Title: Compounds identified in napa cabbage (Brassica rapa) by untargeted LC-MS/MS

Whole napa cabbage, a leafy Chinese cabbage, was extracted and analysed by untargeted liquid chromatography–tandem mass spectrometry as part of a survey of everyday foods. Compounds were named by matching their fragmentation spectra against public reference libraries, so only a small fraction of the metabolites present receive a name.

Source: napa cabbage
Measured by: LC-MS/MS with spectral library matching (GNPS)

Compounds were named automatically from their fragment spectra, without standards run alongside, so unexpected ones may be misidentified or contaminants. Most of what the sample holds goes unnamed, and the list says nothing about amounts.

Phenylalanine
Sinapic acid
Spirotetramat-enol
Tryptophan
Tyrosine

Sinapic acid is a hydroxycinnamic acid typical of the cabbage family, where it is stored largely as sinapoyl esters. Spirotetramat-enol is the breakdown product of an insecticide used on brassica crops, so it more likely reflects a field residue than a plant metabolite. The remaining names are common aromatic amino acids.